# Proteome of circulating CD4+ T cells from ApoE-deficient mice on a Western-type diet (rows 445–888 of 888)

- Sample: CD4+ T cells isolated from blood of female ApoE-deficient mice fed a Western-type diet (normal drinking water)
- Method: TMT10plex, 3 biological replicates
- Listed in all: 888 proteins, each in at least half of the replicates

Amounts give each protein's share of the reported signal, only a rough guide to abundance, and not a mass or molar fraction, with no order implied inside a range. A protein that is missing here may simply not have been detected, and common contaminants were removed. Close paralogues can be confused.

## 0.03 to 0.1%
Complex I assembly factor ACAD9, mitochondrial (Acad9) [Q8JZN5]; Long-chain specific acyl-CoA dehydrogenase, mitochondrial (Acadl) [P51174]; ATP-citrate synthase (Acly) [Q91V92]; Actin-like protein 6A (Actl6a) [Q9Z2N8]; Adenylosuccinate lyase (Adsl) [P54822]; Acylglycerol kinase, mitochondrial (Agk) [Q9ESW4]; Adenylate kinase 2, mitochondrial (Ak2) [Q9WTP6]; Polyunsaturated fatty acid lipoxygenase ALOX12 (Alox12) [P39655]; Ankyrin-1 (Ank1) [Q02357]; DNA repair nuclease/redox regulator APEX1 (Apex1) [P28352]; ADP-ribosylation factor 1 (Arf1/Arf3/Arf2) [P84078]; Sarcoplasmic/endoplasmic reticulum calcium ATPase 3 (Atp2a3) [Q64518]; ATP synthase F(1) complex subunit epsilon, mitochondrial (Atp5f1e) [P56382]; Calcyclin-binding protein (Cacybp) [Q9CXW3]; Calpain small subunit 1 (Capns1) [O88456]; Catalase (Cat) [P24270]; Chromobox protein homolog 1 (Cbx1) [P83917]; Chromobox protein homolog 5 (Cbx5) [Q61686]; CD44 antigen (Cd44) [P15379]; Creatine kinase B-type (Ckb) [Q04447]; UMP-CMP kinase (Cmpk1) [Q9DBP5]; C-terminal-binding protein 1 (Ctbp1/Ctbp2) [O88712]; Cathepsin D (Ctsd) [P18242]; Cytochrome b5 (Cyb5a) [P56395]; EH domain-containing protein 4 (Ehd4) [Q9EQP2]; Eukaryotic translation initiation factor 1A, X-chromosomal (Eif1ax/Eif1a) [Q8BMJ3]; Engulfment and cell motility protein 1 (Elmo1) [Q8BPU7].
Ena/VASP-like protein (Evl) [P70429]; Peptidyl-prolyl cis-trans isomerase FKBP1A (Fkbp1a) [P26883]; Formin-like protein 1 (Fmnl1) [Q9JL26]; Glucose-6-phosphate 1-dehydrogenase X (G6pdx) [Q00612]; H/ACA ribonucleoprotein complex subunit 1 (Gar1) [Q9CY66]; GTPase IMAP family member 9 (Gimap9) [G3X987]; Glycolipid transfer protein (Gltp) [Q9JL62]; Ganglioside GM2 activator (Gm2a) [Q60648]; Glutathione peroxidase 1 (Gpx1) [P11352]; H-2 class I histocompatibility antigen, Q7 alpha chain (H2-Q7/H2-Q9/H2-Q8) [P14429]; Haloacid dehalogenase-like hydrolase domain-containing 5 (Hdhd5) [Q91WM2]; Heterogeneous nuclear ribonucleoprotein D-like (Hnrnpdl) [Q9Z130]; 3-hydroxyacyl-CoA dehydrogenase type-2 (Hsd17b10) [O08756]; Interleukin enhancer-binding factor 3 (Ilf3) [Q9Z1X4]; Scaffold protein ILK (Ilk) [O55222]; MICOS complex subunit Mic60 (Immt) [Q8CAQ8]; Leucine-rich repeat-containing protein 47 (Lrrc47) [Q505F5]; Acyl-protein thioesterase 1 (Lypla1) [P97823]; Methylthioribose-1-phosphate isomerase (Mri1) [Q9CQT1]; Nascent polypeptide-associated complex subunit alpha (Naca) [Q60817]; Nuclear autoantigenic sperm protein (Nasp) [Q99MD9]; Polyadenylate-binding protein 2 (Pabpn1) [Q8CCS6]; Poly [ADP-ribose] polymerase 1 (Parp1) [P11103]; Proliferating cell nuclear antigen (Pcna) [P17918]; Pyruvate dehydrogenase E1 component subunit beta, mitochondrial (Pdhb) [Q9D051]; Protein disulfide-isomerase A6 (Pdia6) [Q922R8]; [Pyruvate dehydrogenase (acetyl-transferring)] kinase isozyme 1, mitochondrial (Pdk1) [Q8BFP9].
Prefoldin subunit 2 (Pfdn2) [O70591]; PHD finger-like domain-containing protein 5A (Phf5a) [P83870]; Phosphatidylinositol transfer protein alpha isoform (Pitpna) [P53810]; Peptidyl-prolyl cis-trans isomerase B (Ppib) [P24369]; Peptidyl-prolyl cis-trans isomerase D (Ppid) [Q9CR16]; Serine/threonine-protein phosphatase 2A catalytic subunit alpha isoform (Ppp2ca) [P63330]; Serine/threonine-protein phosphatase 2A 65 kDa regulatory subunit A alpha isoform (Ppp2r1a) [Q76MZ3]; Proteasome subunit alpha type-2 (Psma2) [P49722]; Proteasome subunit beta type-9 (Psmb9) [P28076]; 26S proteasome non-ATPase regulatory subunit 5 (Psmd5) [Q8BJY1]; Dihydropteridine reductase (Qdpr) [Q8BVI4]; Ribonucleoprotein PTB-binding 1 (Raver1) [Q9CW46]; Histone-binding protein RBBP4 (Rbbp4) [Q60972]; Histone-binding protein RBBP7 (Rbbp7) [Q60973]; Ribonuclease inhibitor (Rnh1) [Q91VI7]; Large ribosomal subunit protein eL14 (Rpl14) [Q9CR57]; Large ribosomal subunit protein eL18 (Rpl18) [P35980]; Large ribosomal subunit protein eL20 (Rpl18a) [P62717]; Large ribosomal subunit protein eL19 (Rpl19) [P84099]; Large ribosomal subunit protein uL24 (Rpl26) [P61255]; Large ribosomal subunit protein uL29 (Rpl35) [Q6ZWV7]; Large ribosomal subunit protein eL37 (Rpl37) [Q9D823]; Small ribosomal subunit protein eS28 (Rps28) [P62858]; Small ribosomal subunit protein eS8 (Rps8) [P62242]; Ras suppressor protein 1 (Rsu1) [Q01730]; RuvB-like 1 (Ruvbl1) [P60122]; SAP domain-containing ribonucleoprotein (Sarnp) [Q9D1J3].
Ribosome maturation protein SBDS (Sbds) [P70122]; Leukocyte elastase inhibitor A (Serpinb1a/Serpinb1c) [Q9D154]; Splicing factor 3B subunit 3 (Sf3b3) [Q921M3]; Schlafen family member 1 (Slfn1) [Q9Z0I7]; Sepiapterin reductase (Spr) [Q64105]; Spermidine synthase (Srm) [Q64674]; Serine/arginine-rich splicing factor 7 (Srsf7) [Q8BL97]; FACT complex subunit SSRP1 (Ssrp1) [Q08943]; Succinate--CoA ligase [GDP-forming] subunit beta, mitochondrial (Suclg2) [Q9Z2I8]; Transcription elongation factor A protein 1 (Tcea1) [P10711]; Testin (Tes) [P47226]; Thy-1 membrane glycoprotein (Thy1) [P01831]; Transportin-1 (Tnpo1) [Q8BFY9]; Ubiquitin-conjugating enzyme E2 D2 (Ube2d2/Ube2d3) [P62838]; Ubiquitin-conjugating enzyme E2 variant 1 (Ube2v1) [Q9CZY3]; Vesicle-associated membrane protein-associated protein A (Vapa) [Q9WV55]; Non-selective voltage-gated ion channel VDAC2 (Vdac2) [Q60930]; Serine/threonine-protein kinase VRK1 (Vrk1) [Q80X41]; 14-3-3 protein beta/alpha (Ywhab) [Q9CQV8]; 14-3-3 protein gamma (Ywhag) [P61982]; Tyrosine-protein kinase ZAP-70 (Zap70) [P43404].

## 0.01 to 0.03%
Short-chain specific acyl-CoA dehydrogenase, mitochondrial (Acads) [Q07417]; Very long-chain specific acyl-CoA dehydrogenase, mitochondrial (Acadvl) [P50544]; Apoptotic chromatin condensation inducer in the nucleus (Acin1) [Q9JIX8]; Alpha-adducin (Add1) [Q9QYC0]; Gamma-adducin (Add3) [Q9QYB5]; Adenosine kinase (Adk) [P55264]; ADP-ribosylhydrolase ARH3 (Adprs) [Q8CG72]; AH receptor-interacting protein (Aip) [O08915]; Aldo-keto reductase family 1 member A1 (Akr1a1) [Q9JII6]; Acidic leucine-rich nuclear phosphoprotein 32 family member E (Anp32e) [P97822]; AP-2 complex subunit mu (Ap2m1) [P84091]; Amyloid beta A4 precursor protein-binding family B member 1-interacting protein (Apbb1ip) [Q8R5A3]; Coatomer subunit delta (Arcn1) [Q5XJY5]; Rho GTPase-activating protein 1 (Arhgap1) [Q5FWK3]; AT-rich interactive domain-containing protein 1A (Arid1a) [A2BH40]; Actin-related protein 2/3 complex subunit 5-like protein (Arpc5l) [Q9D898]; ATP synthase F(1) complex subunit gamma, mitochondrial (Atp5f1c) [Q91VR2]; ATP synthase F(1) complex subunit delta, mitochondrial (Atp5f1d) [Q9D3D9]; ATP synthase F(0) complex subunit f, mitochondrial (Atp5mf) [P56135]; ATP synthase F(0) complex subunit j, mitochondrial (Atp5mj) [P56379]; ATP synthase F(0) complex subunit k, mitochondrial (Atp5mk) [Q78IK2]; ATP synthase peripheral stalk subunit b, mitochondrial (Atp5pb) [Q9CQQ7]; Beta-2-microglobulin (B2m) [P01887]; B-cell receptor-associated protein 31 (Bcap31) [Q61335].
D-beta-hydroxybutyrate dehydrogenase, mitochondrial (Bdh1) [Q80XN0]; Myc box-dependent-interacting protein 1 (Bin1) [O08539]; eIF5-mimic protein 1 (Bzw2) [Q91VK1]; Complement component 1 Q subcomponent-binding protein, mitochondrial (C1qbp) [O35658]; Calcium-binding protein 39 (Cab39) [Q06138]; Caldesmon 1 (Cald1) [Q8VCQ8]; Macrophage-capping protein (Capg) [P24452]; Calpain-1 catalytic subunit (Capn1) [O35350]; Calpain-2 catalytic subunit (Capn2) [O08529]; F-actin-capping protein subunit alpha-2 (Capza2) [P47754]; Caspase-8 (Casp8) [O89110]; Calpastatin (Cast) [P51125]; T-complex protein 1 subunit gamma (Cct3) [P80318]; T-cell surface glycoprotein CD3 zeta chain (Cd247) [P24161]; T-cell surface glycoprotein CD4 (Cd4) [P06332]; T-cell surface glycoprotein CD5 (Cd5) [P13379]; Craniofacial development protein 1 (Cfdp1) [O88271]; Charged multivesicular body protein 1B1 (Chmp1b1/Chmp1b2) [Q99LU0]; CDGSH iron-sulfur domain-containing protein 2 (Cisd2) [Q9CQB5]; Clathrin heavy chain 1 (Cltc) [Q68FD5]; Coatomer subunit alpha (Copa) [Q8CIE6]; Coatomer subunit beta (Copb1) [Q9JIF7]; Cytochrome c oxidase subunit 7C, mitochondrial (Cox7c) [P17665]; Cyclic AMP-responsive element-binding protein 1 (Creb1/Atf1) [Q01147].
Crk-like protein (Crkl) [P47941]; Cystatin-B (Cstb) [Q62426]; NADH-cytochrome b5 reductase 3 (Cyb5r3) [Q9DCN2]; DAZ-associated protein 1 (Dazap1) [Q9JII5]; Dynactin subunit 2 (Dctn2) [Q99KJ8]; ATP-dependent RNA helicase DDX1 (Ddx1) [Q91VR5]; Probable ATP-dependent RNA helicase DDX46 (Ddx46) [Q569Z5]; Dihydrolipoyl dehydrogenase, mitochondrial (Dld) [O08749]; DnaJ homolog subfamily A member 1 (Dnaja1) [P63037]; Protein dpy-30 homolog (Dpy30) [Q99LT0]; 116 kDa U5 small nuclear ribonucleoprotein component (Eftud2) [O08810]; EH domain-containing protein 3 (Ehd3) [Q9QXY6]; Eukaryotic translation initiation factor 2 subunit 1 (Eif2s1) [Q6ZWX6]; Eukaryotic translation initiation factor 2 subunit 2 (Eif2s2) [Q99L45]; Eukaryotic translation initiation factor 2 subunit 3, X-linked (Eif2s3x) [Q9Z0N1]; Eukaryotic translation initiation factor 3 subunit B (Eif3b) [Q8JZQ9]; Eukaryotic translation initiation factor 3 subunit H (Eif3h) [Q91WK2]; Eukaryotic translation initiation factor 3 subunit J-A (Eif3j1/Eif3j2) [Q3UGC7]; Eukaryotic translation initiation factor 4B (Eif4b) [Q8BGD9]; ELAV-like protein 1 (Elavl1) [P70372]; Elongin-C (Eloc) [P83940]; Protein 4.1 (Epb41) [P48193]; Bifunctional glutamate/proline--tRNA ligase (Eprs1) [Q8CGC7]; Enhancer of rudimentary homolog (Erh) [P84089].
Endoplasmic reticulum resident protein 44 (Erp44) [Q9D1Q6]; Electron transfer flavoprotein subunit alpha, mitochondrial (Etfa) [Q99LC5]; Protein FAM107B (Fam107b) [Q3TGF2]; Phenylalanine--tRNA ligase beta subunit (Farsb) [Q9WUA2]; Fumarate hydratase, mitochondrial (Fh) [P97807]; Peptidyl-prolyl cis-trans isomerase FKBP3 (Fkbp3) [Q62446]; Peptidyl-prolyl cis-trans isomerase FKBP4 (Fkbp4) [P30416]; Protein flightless-1 homolog (Flii) [Q9JJ28]; RNA-binding protein FUS (Fus) [P56959]; FYN-binding protein 1 (Fyb1) [O35601]; Ras GTPase-activating protein-binding protein 1 (G3bp1) [P97855]; Glutamine amidotransferase-like class 1 domain-containing protein 3, mitochondrial (Gatd3) [Q9D172]; Guanylate-binding protein 9 (Gbp9) [Q8BTS3]; ARF GTPase-activating protein GIT2 (Git2) [Q9JLQ2]; Lactoylglutathione lyase (Glo1) [Q9CPU0]; Guanine nucleotide-binding protein G(I)/G(S)/G(O) subunit gamma-5 (Gng5) [Q80SZ7]; Platelet glycoprotein V (Gp5) [O08742]; Growth factor receptor-bound protein 2 (Grb2) [Q60631]; Gasdermin-D (Gsdmd) [Q9D8T2]; Glutathione reductase, mitochondrial (Gsr) [P47791]; GTP-binding protein 4 (Gtpbp4) [Q99ME9]; Hydroxyacyl-coenzyme A dehydrogenase, mitochondrial (Hadh) [Q61425]; Hypoxanthine-guanine phosphoribosyltransferase (Hprt1) [P00493]; Isocitrate dehydrogenase (Idh3b) [Q91VA7].
Immunity-related GTPase family M protein 3 (Igtp) [Q9DCE9]; Ubiquitin-like protein ISG15 (Isg15) [Q64339]; Isochorismatase domain-containing protein 1 (Isoc1) [Q91V64]; Inositol-3-phosphate synthase 1 (Isyna1) [Q9JHU9]; Integrin alpha-L (Itgal) [P24063]; Voltage-gated potassium channel subunit beta-2 (Kcnab2) [P62482]; tRNA wybutosine-synthesizing protein 4 (Lcmt2) [Q8BYR1]; Lymphocyte cytosolic protein 2 (Lcp2) [Q60787]; L-lactate dehydrogenase B chain (Ldhb) [P16125]; Vesicular integral-membrane protein VIP36 (Lman2) [Q9DBH5]; U6 snRNA-associated Sm-like protein LSm2 (Lsm2) [O35900]; U6 snRNA-associated Sm-like protein LSm6 (Lsm6) [P62313]; U6 snRNA-associated Sm-like protein LSm7 (Lsm7/Caskin2) [Q9CQQ8]; Dual specificity mitogen-activated protein kinase kinase 1 (Map2k1) [P31938]; Matrin-3 (Matr3) [Q8K310]; Muscleblind-like protein 1 (Mbnl1/Mbnl2) [Q9JKP5]; Multimerin-1 (Mmrn1) [B2RPV6]; Myeloid cell nuclear differentiation antigen-like protein (Mndal) [D0QMC3]; C-1-tetrahydrofolate synthase, cytoplasmic (Mthfd1) [Q922D8]; Monofunctional C1-tetrahydrofolate synthase, mitochondrial (Mthfd1l) [Q3V3R1]; Myb-binding protein 1A (Mybbp1a) [Q7TPV4]; MYG1 exonuclease (Myg1) [Q9JK81]; Myosin-14 (Myh14) [Q6URW6]; N-acetylneuraminate-9-phosphate synthase (Nans) [Q99J77].
Nucleosome assembly protein 1-like 4 (Nap1l4) [Q78ZA7]; Asparagine--tRNA ligase, cytoplasmic (Nars1) [Q8BP47]; NADH dehydrogenase [ubiquinone] 1 alpha subcomplex subunit 5 (Ndufa5) [Q9CPP6]; NADH dehydrogenase [ubiquinone] 1 beta subcomplex subunit 10 (Ndufb10) [Q9DCS9]; NADH-ubiquinone oxidoreductase 75 kDa subunit, mitochondrial (Ndufs1) [Q91VD9]; NADH dehydrogenase [ubiquinone] iron-sulfur protein 6, mitochondrial (Ndufs6) [P52503]; Na(+)/H(+) exchange regulatory cofactor NHE-RF1 (Nherf1) [P70441]; H/ACA ribonucleoprotein complex subunit 2 (Nhp2) [Q9CRB2]; Nucleolar protein 58 (Nop58) [Q6DFW4]; Vesicle-fusing ATPase (Nsf) [P46460]; Nuclear pore complex protein Nup153 (Nup153) [E9Q3G8]; Nuclear pore membrane glycoprotein 210 (Nup210) [Q9QY81]; Proliferation-associated protein 2G4 (Pa2g4) [P50580]; Protein mono-ADP-ribosyltransferase PARP3 (Parp3) [Q3ULW8]; Poly(rC)-binding protein 2 (Pcbp2) [Q61990]; 28 kDa heat- and acid-stable phosphoprotein (Pdap1) [Q3UHX2]; Sister chromatid cohesion protein PDS5 homolog A (Pds5a) [Q6A026]; Phosphoribosylformylglycinamidine synthase (Pfas) [Q5SUR0]; Prohibitin 1 (Phb1) [P67778]; Phospholipase A-2-activating protein (Plaa) [P27612]; Protein PML (Pml) [Q60953]; Inorganic pyrophosphatase (Ppa1) [Q9D819]; Protein arginine N-methyltransferase 1 (Prmt1) [Q9JIF0]; Pre-mRNA-processing factor 19 (Prpf19) [Q99KP6].
U4/U6 small nuclear ribonucleoprotein Prp31 (Prpf31) [Q8CCF0]; Ribose-phosphate pyrophosphokinase 1 (Prps1) [Q9D7G0]; Proteasome subunit alpha type-4 (Psma4) [Q9R1P0]; Proteasome subunit beta type-2 (Psmb2) [Q9R1P3]; 26S proteasome regulatory subunit 6B (Psmc4) [P54775]; 26S proteasome regulatory subunit 8 (Psmc5) [P62196]; 26S proteasome non-ATPase regulatory subunit 4 (Psmd4) [O35226]; Paraspeckle component 1 (Pspc1) [Q8R326]; Prostaglandin E synthase 3 (Ptges3) [Q9R0Q7]; Serine/threonine-protein phosphatase 2A activator (Ptpa) [P58389]; Ras-related protein Rab-27A (Rab27a) [Q9ERI2]; Ras-related protein Rab-5C (Rab5c) [P35278]; Ras-related C3 botulinum toxin substrate 1 (Rac1/Rac3) [P63001]; Double-strand-break repair protein rad21 homolog (Rad21) [Q61550]; RNA-binding protein Raly (Raly) [Q64012]; Ran-specific GTPase-activating protein (Ranbp1) [P34022]; RNA-binding protein 14 (Rbm14) [Q8C2Q3]; Oligoribonuclease, mitochondrial (Rexo2) [Q9D8S4]; Antiviral innate immune response receptor RIG-I (Rigi) [Q6Q899]; Large ribosomal subunit protein eL13 (Rpl13) [P47963]; Large ribosomal subunit protein uL22 (Rpl17) [Q9CPR4]; Large ribosomal subunit protein eL28 (Rpl28) [P41105]; Large ribosomal subunit protein eL29 (Rpl29) [P47915]; Large ribosomal subunit protein eL32 (Rpl32) [P62911].
Large ribosomal subunit protein eL33 (Rpl35a) [O55142]; Large ribosomal subunit protein eL38 (Rpl38) [Q9JJI8]; Large ribosomal subunit protein uL2 (Rpl8) [P62918]; Small ribosomal subunit protein eS10 (Rps10) [P63325]; Small ribosomal subunit protein uS19 (Rps15) [P62843]; Small ribosomal subunit protein uS8 (Rps15a) [P62245]; Ribosomal protein S6 kinase alpha-3 (Rps6ka3) [P18654]; Ribosomal L1 domain-containing protein 1 (Rsl1d1) [Q8BVY0]; RNA transcription, translation and transport factor protein (RTRAF) [Q9CQE8]; Protein S100-A11 (S100a11) [P50543]; Protein S100-A4 (S100a4) [P07091]; Histone deacetylase complex subunit SAP18 (Sap18) [O55128]; U4/U6.U5 tri-snRNP-associated protein 1 (Sart1) [Q9Z315]; DNA-binding protein SATB1 (Satb1) [Q60611]; Septin-2 (Septin2) [P42208]; Septin-6 (Septin6) [Q9R1T4]; SERPINE1 mRNA-binding protein 1 (Serbp1) [Q9CY58]; Splicing factor 3A subunit 2 (Sf3a2) [Q62203]; Splicing factor 3B subunit 1 (Sf3b1) [Q99NB9]; Sideroflexin-3 (Sfxn3) [Q91V61]; Adapter Sh3bgrl (Sh3bgrl) [Q9JJU8]; Serine hydroxymethyltransferase, mitochondrial (Shmt2) [Q9CZN7]; ADP/ATP translocase 1 (Slc25a4) [P48962]; Small acidic protein (Smap) [Q9R0P4].
Structural maintenance of chromosomes protein 1A (Smc1a) [Q9CU62]; Structural maintenance of chromosomes protein 3 (Smc3) [Q9CW03]; U5 small nuclear ribonucleoprotein 200 kDa helicase (Snrnp200) [Q6P4T2]; U1 small nuclear ribonucleoprotein 70 kDa (Snrnp70) [Q62376]; U2 small nuclear ribonucleoprotein A' (Snrpa1) [P57784]; Small nuclear ribonucleoprotein E (Snrpe) [P62305]; Sorting nexin-2 (Snx2) [Q9CWK8]; Serine/arginine repetitive matrix protein 2 (Srrm2) [Q8BTI8]; Serrate RNA effector molecule homolog (Srrt) [Q99MR6]; Single-stranded DNA-binding protein, mitochondrial (Ssbp1) [Q9CYR0]; Cohesin subunit SA-2 (Stag2/Stag1) [O35638]; Stromal interaction molecule 1 (Stim1) [P70302]; Stimulator of interferon genes protein (Sting1) [Q3TBT3]; Stathmin (Stmn1) [P54227]; Succinate--CoA ligase [ADP/GDP-forming] subunit alpha, mitochondrial (Suclg1) [Q9WUM5]; FACT complex subunit SPT16 (Supt16h) [Q920B9]; Heterogeneous nuclear ribonucleoprotein Q (Syncrip) [Q7TMK9]; Antigen peptide transporter 1 (Tap1) [P21958]; Antigen peptide transporter 2 (Tap2) [P36371]; Tubulin-specific chaperone A (Tbca) [P48428]; Transcription factor 7 (Tcf7) [Q00417]; Protein THEMIS (Themis) [Q8BGW0]; Voltage-gated monoatomic cation channel TMEM109 (Tmem109) [Q3UBX0]; Tropomodulin-3 (Tmod3) [Q9JHJ0].
Lamina-associated polypeptide 2, isoforms beta/delta/epsilon/gamma (Tmpo) [Q61029]; Mitochondrial import receptor subunit TOM70 (Tomm70) [Q9CZW5]; DNA topoisomerase 1 (Top1) [Q04750]; Transformer-2 protein homolog beta (Tra2b) [P62996]; Multifunctional methyltransferase subunit TRM112-like protein (Trmt112) [Q9DCG9]; CCA tRNA nucleotidyltransferase 1, mitochondrial (Trnt1) [Q8K1J6]; Translin (Tsn) [Q62348]; Tubulin--tyrosine ligase-like protein 12 (Ttll12) [Q3UDE2]; Tubulin beta-2A chain (Tubb2a/Tubb2b) [Q7TMM9]; Twinfilin-2 (Twf2) [Q9Z0P5]; SUMO-activating enzyme subunit 2 (Uba2) [Q9Z1F9]; Ubiquitin-conjugating enzyme E2 L3 (Ube2l3) [P68037]; UDP-glucose:glycoprotein glucosyltransferase 1 (Uggt1) [Q6P5E4]; Ubiquitin carboxyl-terminal hydrolase 5 (Usp5) [P56399]; Vacuolar protein sorting-associated protein 4B (Vps4b) [P46467]; 14-3-3 protein theta (Ywhaq) [P68254]; CAAX prenyl protease 1 homolog (Zmpste24) [Q80W54]; Zinc finger protein 22 (Znf22) [Q9ERU3]; Zinc finger Ran-binding domain-containing protein 2 (Zranb2) [Q9R020].

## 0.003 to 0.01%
Alanine--tRNA ligase, cytoplasmic (Aars1) [Q8BGQ7]; Acyl-coenzyme A thioesterase 2, mitochondrial (Acot2/Acot1) [Q9QYR9]; Low molecular weight phosphotyrosine protein phosphatase (Acp1) [Q9D358]; Adenylosuccinate synthetase isozyme 2 (Adss2) [P46664]; AHNAK nucleoprotein (desmoyokin) (Ahnak) [E9Q616]; A-kinase anchor protein 8 (Akap8) [Q9DBR0]; Annexin A2 (Anxa2) [P07356]; Annexin A7 (Anxa7) [Q07076].
AP-1 complex subunit beta-1 (Ap1b1) [O35643]; Atlastin-3 (Atl3) [Q91YH5]; Sarcoplasmic/endoplasmic reticulum calcium ATPase 2 (Atp2a2) [O55143]; ATP synthase F(0) complex subunit e, mitochondrial (Atp5me) [Q06185]; Bcl-2-associated transcription factor 1 (Bclaf1) [Q8K019]; Protein BUD31 homolog (Bud31) [Q6PGH1]; Hsp90 co-chaperone Cdc37 (Cdc37) [Q61081]; CUGBP Elav-like family member 2 (Celf2) [Q9Z0H4].
Chloride intracellular channel protein 4 (Clic4) [Q9QYB1]; Coronin-1B (Coro1b) [Q9WUM3]; Cytokine receptor-like factor 3 (Crlf3) [Q9Z2L7]; Lambda-crystallin homolog (Cryl1) [Q99KP3]; Transcriptional repressor CTCF (Ctcf) [Q61164]; Cytochrome c1, heme protein, mitochondrial (Cyc1) [Q9D0M3]; m7GpppX diphosphatase (Dcps) [Q9DAR7]; DNA fragmentation factor subunit alpha (Dffa) [O54786].
Dynamin-2 (Dnm2) [P39054]; Eukaryotic translation initiation factor 1 (Eif1/Eif1b) [P48024]; Eukaryotic translation initiation factor 3 subunit G (Eif3g) [Q9Z1D1]; Epoxide hydrolase 1 (Ephx1) [Q9D379]; Epidermal growth factor receptor substrate 15 (Eps15) [P42567]; RNA-binding protein EWS (Ewsr1) [Q61545]; rRNA 2'-O-methyltransferase fibrillarin (Fbl) [P35550]; Flap endonuclease 1 (Fen1) [P39749].
N-acetylgalactosamine kinase (Galk2) [Q68FH4]; Glutaminase kidney isoform, mitochondrial (Gls) [D3Z7P3]; Cytokine-like nuclear factor N-PAC (Glyr1) [Q922P9]; Hydroxymethylglutaryl-CoA lyase, mitochondrial (Hmgcl) [P38060]; DNA-binding protein Ikaros (Ikzf1) [Q03267]; Jupiter microtubule associated homolog 1 (Jpt1) [P97825]; U6 snRNA-associated Sm-like protein LSm8 (Lsm8) [Q6ZWM4]; Putative RNA-binding protein Luc7-like 2 (Luc7l2) [Q7TNC4].
Acyl-protein thioesterase 2 (Lypla2) [Q9WTL7]; S-adenosylmethionine synthase isoform type-2 (Mat2a) [Q3THS6]; 55 kDa erythrocyte membrane protein (Mpp1) [P70290]; Metastasis-associated protein MTA2 (Mta2) [Q9R190]; Exosome RNA helicase MTR4 (Mtrex) [Q9CZU3]; NADH dehydrogenase [ubiquinone] 1 alpha subcomplex subunit 2 (Ndufa2) [Q9CQ75]; NADH dehydrogenase [ubiquinone] iron-sulfur protein 5 (Ndufs5) [Q99LY9]; Nucleolar and coiled-body phosphoprotein 1 (Nolc1) [E9Q5C9].
Nuclear pore complex protein Nup98-Nup96 (Nup98) [Q6PFD9]; 2-oxoglutarate dehydrogenase complex component E1 (Ogdh) [Q60597]; Succinyl-CoA:3-ketoacid coenzyme A transferase 1, mitochondrial (Oxct1) [Q9D0K2]; Protein-L-isoaspartate(D-aspartate) O-methyltransferase (Pcmt1) [P23506]; Programmed cell death protein 10 (Pdcd10) [Q8VE70]; PDZ and LIM domain protein 2 (Pdlim2/Fndc3c1) [Q8R1G6]; Prefoldin subunit 6 (Pfdn6) [Q03958]; 6-phosphogluconolactonase (Pgls) [Q9CQ60].
Phosphatidylinositol 5-phosphate 4-kinase type-2 alpha (Pip4k2a) [O70172]; Inorganic pyrophosphatase 2, mitochondrial (Ppa2) [Q91VM9]; Serine/threonine-protein phosphatase 2A 56 kDa regulatory subunit gamma isoform (Ppp2r5c) [Q60996]; Pre-mRNA-processing-splicing factor 8 (Prpf8) [Q99PV0]; Proteasome subunit beta type-10 (Psmb10) [O35955]; Proteasome subunit beta type-4 (Psmb4) [P99026]; 26S proteasome regulatory subunit 6A (Psmc3) [O88685]; 26S proteasome regulatory subunit 10B (Psmc6) [P62334].
26S proteasome non-ATPase regulatory subunit 3 (Psmd3) [P14685]; 26S proteasome non-ATPase regulatory subunit 7 (Psmd7) [P26516]; Poly(U)-binding-splicing factor PUF60 (Puf60) [Q3UEB3]; Ras-related protein Rab-1A (Rab1a) [P62821]; Ribosomal oxygenase 2 (Riox2) [Q8CD15]; Large ribosomal subunit protein eL34 (Rpl34) [Q9D1R9]; Large ribosomal subunit protein eL42 (Rpl36a) [P83882]; Dolichyl-diphosphooligosaccharide--protein glycosyltransferase subunit 1 (Rpn1) [Q91YQ5].
Reticulon-4 (Rtn4) [Q99P72]; Protein transport protein Sec31A (Sec31a) [Q3UPL0]; Septin-7 (Septin7) [O55131]; Splicing factor 1 (Sf1) [Q64213]; SH2 domain-containing protein 1A (Sh2d1a) [O88890]; WD40 repeat-containing protein SMU1 (Smu1) [Q3UKJ7]; Alpha-synuclein (Snca/Sncb) [O55042]; U5 small nuclear ribonucleoprotein 40 kDa protein (Snrnp40) [Q6PE01].
Small nuclear ribonucleoprotein-associated protein B (Snrpb/Snrpn) [P27048]; Small nuclear ribonucleoprotein Sm D3 (Snrpd3) [P62320]; SNW domain-containing protein 1 (Snw1) [Q9CSN1]; Translocon-associated protein subunit delta (Ssr4) [Q62186]; Stomatin-like protein 2, mitochondrial (Stoml2) [Q99JB2]; Small ubiquitin-related modifier 1 (Sumo1) [P63166]; Transcription elongation regulator 1 (Tcerg1) [Q8CGF7]; T-cell-specific guanine nucleotide triphosphate-binding protein 1 (Tgtp1/Tgtp2) [Q62293].
Thyroid hormone receptor-associated protein 3 (Thrap3) [Q569Z6]; Transmembrane emp24 domain-containing protein 10 (Tmed10) [Q9D1D4]; Transmembrane p24-trafficking protein 7 (Tmed7) [E9Q7G1]; Transmembrane emp24 domain-containing protein 9 (Tmed9) [Q99KF1]; Mitochondrial import receptor subunit TOM34 (Tomm34) [Q9CYG7]; T-cell receptor beta-1 chain C region (Trbc1) [P01852]; Nucleolar transcription factor 1 (Ubtf) [P25976]; Non-selective voltage-gated ion channel VDAC3 (Vdac3) [Q60931].
Y-box-binding protein 1 (Ybx1) [P62960]; Zinc finger CCCH-type antiviral protein 1 (Zc3hav1) [Q3UPF5]; Zyxin (Zyx) [Q62523].

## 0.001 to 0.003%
Costars family protein ABRACL (Abracl) [Q4KML4]; Ubiquitin thioesterase OTUB1 (Otub1) [Q7TQI3]; Rap1 GTPase-GDP dissociation stimulator 1 (Rap1gds1) [E9Q912]; Regulation of nuclear pre-mRNA domain-containing protein 1B (Rprd1b) [Q9CSU0]; Splicing factor 3B subunit 5 (Sf3b5) [Q923D4]; Leukosialin (Spn) [P15702]; Serine/threonine-protein kinase 17B (Stk17b) [Q8BG48]; Ubiquitin-conjugating enzyme E2 K (Ube2k) [P61087].